== At2g28450 (Zinc finger CCCH domain-containing protein 24) in Arabidopsis thaliana ==

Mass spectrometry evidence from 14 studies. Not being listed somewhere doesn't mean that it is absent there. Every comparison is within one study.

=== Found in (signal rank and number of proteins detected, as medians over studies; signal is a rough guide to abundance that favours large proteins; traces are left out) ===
* cell suspension culture [rank 1800 of 4800 (1 study)]
* root [rank 2300 of 4800 (3 studies, 2200 to 2600)]
* seedling [rank 2500 of 4700 (3 studies, 580 to 3000)]
* cultured cells [rank 3500 of 5100 (2 studies, 2400 to 4500)]
* whole plant [rank 6400 of 10000 (1 study)]

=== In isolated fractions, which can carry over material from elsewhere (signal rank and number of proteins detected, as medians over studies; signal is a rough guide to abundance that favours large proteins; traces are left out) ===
* cell suspension culture, soluble fraction [rank 1700 of 6000 (1 study)]

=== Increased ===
* leaves of 28-day-old Arabidopsis thaliana plants; pNHP1 line vs wild type: 1.8× (n=3)
* leaves of 28-day-old Arabidopsis thaliana plants; pNHP2 line vs wild type: 1.9× (n=3)
* roots of 11-day-old Arabidopsis thaliana seedlings; 10 mM KNO3 vs 1 mM KNO3, in anac mutant: 1.5× (n=3)
* seeds of Arabidopsis thaliana accession Col-0; imbibed (48 h) vs freshly harvested seeds, polysomal fraction: 7.1× (n=3)

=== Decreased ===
* seeds of Arabidopsis thaliana accession Cvi-0 vs seeds of Arabidopsis thaliana accession Col-0; Cvi-0 vs Col-0, imbibed seeds, monosomal fraction: 3.3× (n=3)
* Arabidopsis thaliana Col-0 plants; carbon starvation vs control with carbon: 1.9× (n=4)
* Arabidopsis thaliana plants; carbon starvation vs control with carbon, in atg5 knockout: 2.7× (n=4)
* Arabidopsis thaliana plants; carbon starvation vs control with carbon, in atg7 knockout: 3.1× (n=4)
* Arabidopsis thaliana plants; carbon starvation vs control with carbon, in atg8 nine-gene mutant: 3.6× (n=4)